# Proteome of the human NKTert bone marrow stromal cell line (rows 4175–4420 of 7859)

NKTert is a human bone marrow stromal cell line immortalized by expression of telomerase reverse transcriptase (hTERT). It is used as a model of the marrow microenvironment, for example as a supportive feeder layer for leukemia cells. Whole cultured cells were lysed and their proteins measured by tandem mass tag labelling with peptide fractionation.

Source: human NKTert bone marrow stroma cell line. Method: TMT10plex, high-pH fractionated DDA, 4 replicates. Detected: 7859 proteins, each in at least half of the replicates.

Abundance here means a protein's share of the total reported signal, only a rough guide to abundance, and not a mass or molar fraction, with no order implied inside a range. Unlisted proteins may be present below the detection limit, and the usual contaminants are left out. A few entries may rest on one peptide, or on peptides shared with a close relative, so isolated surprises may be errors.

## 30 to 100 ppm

| symbol | description |
| --- | --- |
| A0A087WV81 | Mannose-P-dolichol utilization defect 1 protein |
| ADCY3 | Adenylate cyclase type 3 |
| AFF4 | AF4/FMR2 family member 4 |
| AGO1 | Protein argonaute-1 |
| ALAS1 | 5-aminolevulinate synthase, non-specific, mitochondrial |
| ALDH6A1 | Methylmalonate-semialdehyde/malonate-semialdehyde dehydrogenase [acylating], mitochondrial |
| ALKBH5 | RNA demethylase ALKBH5 |
| ANTXR1 | Anthrax toxin receptor 1 |
| AOX1 | Aldehyde oxidase |
| AP4E1 | AP-4 complex subunit epsilon-1 |
| APIP | Methylthioribulose-1-phosphate dehydratase |
| ARAF | Serine/threonine-protein kinase A-Raf |
| ARHGAP11A | Rho GTPase-activating protein 11A |
| ARL2 | ADP-ribosylation factor-like protein 2 |
| ARMCX2 | Armadillo repeat-containing X-linked protein 2 |
| ARMH3 | Armadillo-like helical domain-containing protein 3 |
| ARRB1 | Beta-arrestin-1 |
| ASB1 | Ankyrin repeat and SOCS box protein 1 |
| ATG5 | Autophagy protein 5 |
| ATP13A3 | Polyamine-transporting ATPase 13A3 |
| ATP5MK | ATP synthase F(0) complex subunit k, mitochondrial |
| ATP5PF | ATP synthase peripheral stalk subunit F6, mitochondrial |
| ATP6AP1 | V-type proton ATPase subunit S1 |
| ATP6AP2 | Renin receptor |
| BAG4 | BAG family molecular chaperone regulator 4 |
| BCL9L | B-cell CLL/lymphoma 9-like protein |
| BOLA3 | BolA-like protein 3 |
| BUD13 | BUD13 homolog |
| C17ORF75 | Protein Njmu-R1 |
| C18orf21 | UPF0711 protein C18orf21 |
| C6ORF203 | Mitochondrial transcription rescue factor 1 |
| C8orf82 | UPF0598 protein C8orf82 |
| CARNMT1 | Carnosine N-methyltransferase |
| CASK | Peripheral plasma membrane protein CASK |
| CDS2 | Phosphatidate cytidylyltransferase 2 |
| CHMP6 | Charged multivesicular body protein 6 |
| CIR1 | Corepressor interacting with RBPJ 1 |
| CLSPN | Claspin |
| CNOT11 | CCR4-NOT transcription complex subunit 11 |
| COL3A1 | Collagen alpha-1(III) chain |
| COMMD3 | Protein COMMD3-BMI1 |
| COMT | Catechol O-methyltransferase |
| COPZ1 | Coatomer subunit zeta-1 |
| COX7A2L | Cytochrome c oxidase subunit 7A2-like, mitochondrial |
| COX7C | Cytochrome c oxidase subunit 7C, mitochondrial |
| CPNE2 | Copine-2 |
| CPQ | Carboxypeptidase Q |
| CRIM1 | Cysteine-rich motor neuron 1 protein |
| CTIF | CBP80/20-dependent translation initiation factor |
| CXorf38 | Uncharacterized protein CXorf38 |
| CYB5R4 | Cytochrome b5 reductase 4 |
| DAPK3 | Death-associated protein kinase 3 |
| DCUN1D5 | DCN1-like protein 5 |
| DDA1 | DET1- and DDB1-associated protein 1 |
| DHRS7B | Dehydrogenase/reductase SDR family member 7B |
| DHX35 | Probable ATP-dependent RNA helicase DHX35 |
| DHX40 | Probable ATP-dependent RNA helicase DHX40 |
| DIS3L | DIS3-like exonuclease 1 |
| DNAAF5 | Dynein axonemal assembly factor 5 |
| DOCK2 | Dedicator of cytokinesis protein 2 |
| DOK1 | Docking protein 1 |
| DPCD | Protein DPCD |
| DUSP12 | Dual specificity protein phosphatase 12 |
| DYNC2I2 | Cytoplasmic dynein 2 intermediate chain 2 |
| ECSIT | Evolutionarily conserved signaling intermediate in Toll pathway, mitochondrial |
| EMC6 | ER membrane protein complex subunit 6 |
| ENOPH1 | Enolase-phosphatase E1 |
| ENPP1 | Ectonucleotide pyrophosphatase/phosphodiesterase family member 1 |
| ERCC6 | DNA excision repair protein ERCC-6 |
| ERMP1 | Endoplasmic reticulum metallopeptidase 1 |
| EXOSC1 | Exosome complex component CSL4 |
| EXTL2 | Exostosin-like 2 |
| FADS3 | Fatty acid desaturase 3 |
| FAHD2A | Oxaloacetate tautomerase FAHD2A, mitochondrial |
| FAM133B | Protein FAM133B |
| FAR1 | Fatty acyl-CoA reductase 1 |
| FAS | Tumor necrosis factor receptor superfamily member 6 |
| FAT1 | Protocadherin Fat 1 |
| FBXO28 | F-box only protein 28 |
| FCHSD2 | F-BAR and double SH3 domains protein 2 |
| FOSL1 | Fos-related antigen 1 |
| FPGS | Folylpolyglutamate synthase, mitochondrial |
| FRMD4A | FERM domain-containing protein 4A |
| FUCA2 | Plasma alpha-L-fucosidase |
| GAN | Gigaxonin |
| GET4 | Golgi to ER traffic protein 4 homolog |
| GFER | FAD-linked sulfhydryl oxidase ALR |
| GFM2 | Ribosome-releasing factor 2, mitochondrial |
| GINS4 | DNA replication complex GINS protein SLD5 |
| GNA12 | Guanine nucleotide-binding protein subunit alpha-12 |
| GOLT1B | Vesicle transport protein GOT1B |
| GPALPP1 | GPALPP motifs-containing protein 1 |
| GPR107 | G protein-coupled receptor 107, isoform CRA_c |
| GPRIN1 | G protein-regulated inducer of neurite outgrowth 1 |
| GSTK1 | Glutathione S-transferase kappa 1 |
| HAUS7 | HAUS augmin-like complex subunit 7 |
| HDAC3 | Histone deacetylase 3 |
| HERC3 | Probable E3 ubiquitin-protein ligase HERC3 |
| HSPB8 | Heat shock protein beta-8 |
| ING5 | Inhibitor of growth protein 5 |
| INTS12 | Integrator complex subunit 12 |
| INTS14 | Integrator complex subunit 14 |
| INTS6 | Integrator complex subunit 6 |
| INTS9 | Integrator complex subunit 9 |
| IVNS1ABP | Influenza virus NS1A-binding protein |
| KCTD12 | BTB/POZ domain-containing protein KCTD12 |
| KCTD5 | BTB/POZ domain-containing protein KCTD5 |
| KEAP1 | Kelch-like ECH-associated protein 1 |
| KIF5A | Kinesin heavy chain isoform 5A |
| KMT5A | N-lysine methyltransferase KMT5A |
| KYNU | Kynureninase |
| LIN54 | Protein lin-54 homolog |
| LRWD1 | Leucine-rich repeat and WD repeat-containing protein 1 |
| LSM8 | U6 snRNA-associated Sm-like protein LSm8 |
| LYPLA1 | Acyl-protein thioesterase 1 |
| MAK16 | Protein MAK16 homolog |
| MAPK8 | Mitogen-activated protein kinase 8 |
| MEAF6 | Chromatin modification-related protein MEAF6 |
| MED25 | Mediator of RNA polymerase II transcription subunit 25 |
| MED6 | Mediator of RNA polymerase II transcription subunit 6 |
| MGAT2 | Alpha-1,6-mannosyl-glycoprotein 2-beta-N-acetylglucosaminyltransferase |
| MGMT | Methylated-DNA--protein-cysteine methyltransferase |
| MICU2 | Calcium uptake protein 2, mitochondrial |
| MKRN2 | Probable E3 ubiquitin-protein ligase makorin-2 |
| MLLT1 | Protein ENL |
| MMADHC | Methylmalonic aciduria and homocystinuria type D protein, mitochondrial |
| MMTAG2 | Multiple myeloma tumor-associated protein 2 |
| MPZL1 | Myelin protein zero-like protein 1 |
| MRPL18 | Large ribosomal subunit protein uL18m |
| MRPL33 | Large ribosomal subunit protein bL33m |
| MRPS30 | Large ribosomal subunit protein mL65 |
| MSTO1 | Protein misato homolog 1 |
| MTA3 | Metastasis-associated protein MTA3 |
| MYH15 | Myosin-15 |
| MYH16 | Putative uncharacterized protein MYH16 |
| NDUFAF1 | Complex I intermediate-associated protein 30, mitochondrial |
| NDUFB5 | NADH dehydrogenase [ubiquinone] 1 beta subcomplex subunit 5, mitochondrial |
| NDUFB9 | NADH dehydrogenase [ubiquinone] 1 beta subcomplex subunit 9 |
| NDUFS5 | NADH dehydrogenase [ubiquinone] iron-sulfur protein 5 |
| NEGR1 | Neuronal growth regulator 1 |
| NFATC4 | Nuclear factor of activated T-cells, cytoplasmic 4 |
| NHERF1 | Na(+)/H(+) exchange regulatory cofactor NHE-RF1 |
| NID1 | Nidogen-1 |
| NMT2 | Glycylpeptide N-tetradecanoyltransferase 2 |
| NR2C2 | Nuclear receptor subfamily 2 group C member 2 |
| NRBF2 | Nuclear receptor-binding factor 2 |
| NRP2 | Neuropilin-2 |
| OAS3 | 2'-5'-oligoadenylate synthase 3 |
| OBSL1 | Obscurin-like protein 1 |
| P0575_mouse_Nlrp10 |  |
| PARP10 | Poly [ADP-ribose] polymerase |
| PARP9 | Protein mono-ADP-ribosyltransferase PARP9 |
| PDCD2 | Programmed cell death protein 2 |
| PDPK1 | 3-phosphoinositide-dependent protein kinase 1 |
| PDXP | Chronophin |
| PIGS | GPI-anchor transamidase component PIGS |
| PIP5K1C | Phosphatidylinositol 4-phosphate 5-kinase type-1 gamma |
| PLA2G4A | Cytosolic phospholipase A2 |
| PLEKHA2 | Pleckstrin homology domain-containing family A member 2 |
| PLS1 | Plastin-1 |
| POLE | DNA polymerase epsilon catalytic subunit A |
| POMGNT1 | Protein O-linked-mannose beta-1,2-N-acetylglucosaminyltransferase 1 |
| POP5 | Ribonuclease P/MRP protein subunit POP5 |
| PPIE | Peptidyl-prolyl cis-trans isomerase |
| PRR11 | Proline-rich protein 11 |
| PTRHD1 | Putative peptidyl-tRNA hydrolase PTRHD1 |
| RALB | Ras-related protein Ral-B |
| RBM15B | Putative RNA-binding protein 15B |
| RBMXL1 | RNA binding motif protein, X-linked-like-1 |
| RBSN | Rabenosyn-5 |
| RBX1 | E3 ubiquitin-protein ligase RBX1 |
| RIPK2 | Receptor-interacting serine/threonine-protein kinase 2 |
| RMND1 | Required for meiotic nuclear division protein 1 homolog |
| RPGRIP1L | Protein fantom |
| RPP38 | Ribonuclease P protein subunit p38 |
| RPRD1A | Regulation of nuclear pre-mRNA domain-containing protein 1A |
| RRAD | GTP-binding protein RAD |
| RRAGA | Ras-related GTP-binding protein A |
| RRP8 | Ribosomal RNA-processing protein 8 |
| RTCA | RNA 3'-terminal phosphate cyclase |
| RUNX2 | Runt-related transcription factor 2 |
| SAP130 | Histone deacetylase complex subunit SAP130 |
| SCO2 | Protein SCO2 homolog, mitochondrial |
| SEL1L | Protein sel-1 homolog 1 |
| SELO | Selenoprotein O |
| SETD2 | Histone-lysine N-methyltransferase SETD2 |
| SF3B4 | Splicing factor 3B subunit 4 |
| SIPA1L2 | Signal-induced proliferation-associated 1-like protein 2 |
| SKP2 | S-phase kinase-associated protein 2 |
| SLC35A4 | SLC35A4 upstream open reading frame protein |
| SLC35F6 | Solute carrier family 35 member F6 |
| SLC7A11 | Cystine/glutamate transporter |
| SLC9A1 | Sodium/hydrogen exchanger 1 |
| SMAP2 | Stromal membrane-associated protein 2 |
| SNRPD1 | Small nuclear ribonucleoprotein Sm D1 |
| SNRPE | Small nuclear ribonucleoprotein E |
| SOWAHC | Ankyrin repeat domain-containing protein SOWAHC |
| SP3 | Transcription factor Sp3 |
| SPG11 | Spatacsin |
| STIM2 | Stromal interaction molecule 2 |
| STK3 | Serine/threonine-protein kinase 3 |
| SUMF2 | Sulfatase-modifying factor 2 |
| SUMO3 | Small ubiquitin-related modifier 3 |
| SYNC | Syncoilin |
| SYVN1 | E3 ubiquitin-protein ligase synoviolin |
| TACO1 | Translational activator of cytochrome c oxidase 1 |
| TCF25 | Ribosome quality control complex subunit TCF25 |
| TDRD3 | Tudor domain-containing protein 3 |
| TIMP2 | Metalloproteinase inhibitor 2 |
| TMEM106B | Transmembrane protein 106B |
| TMEM87A | Transmembrane protein 87A |
| TMOD2 | Tropomodulin-2 |
| TOMM22 | Mitochondrial import receptor subunit TOM22 homolog |
| TOP3B | DNA topoisomerase |
| TOR1A | Torsin-1A |
| TRAM2 | Translocating chain-associated membrane protein 2 |
| TRIM22 | E3 ubiquitin-protein ligase TRIM22 |
| TRIM27 | Zinc finger protein RFP |
| TSPAN10 | Tetraspanin |
| TSR3 | 18S rRNA aminocarboxypropyltransferase |
| TTC28 | Tetratricopeptide repeat protein 28 |
| TTYH3 | Protein tweety homolog 3 |
| TUT4 | Terminal uridylyltransferase 4 |
| UIMC1 | BRCA1-A complex subunit RAP80 |
| UQCC1 | Ubiquinol-cytochrome c reductase complex assembly factor 1 |
| USF2 | Upstream stimulatory factor 2 |
| USP22 | Ubiquitin carboxyl-terminal hydrolase 22 |
| VEPH1 | Ventricular zone-expressed PH domain-containing protein homolog 1 |
| VPS28 | Vacuolar protein sorting-associated protein 28 homolog |
| VPS8 | Vacuolar protein sorting-associated protein 8 homolog |
| VRK2 | Serine/threonine-protein kinase VRK2 |
| WARS2 | Tryptophan--tRNA ligase, mitochondrial |
| WBP2 | WW domain-binding protein 2 |
| WDR41 | WD repeat-containing protein 41 |
| WIPI1 | WD repeat domain phosphoinositide-interacting protein 1 |
| ZBTB11 | Zinc finger and BTB domain-containing protein 11 |
| ZFP36L2 | Zinc finger protein 36, C3H1 type-like 2 |
| ZFYVE21 | Zinc finger FYVE domain-containing protein 21 |
| ZNF143 | Zinc finger protein 143 |
| ZNF22 | Zinc finger protein 22 |
| ZNF281 | Zinc finger protein 281 |
| ZNF462 | Zinc finger protein 462 |
| ZNF574 | HCG1643764, isoform CRA_b |
| ZNF593 | Zinc finger protein 593 |
| ZNF668 | Zinc finger protein 668 |
| ZNF806 | Zinc finger protein 806 |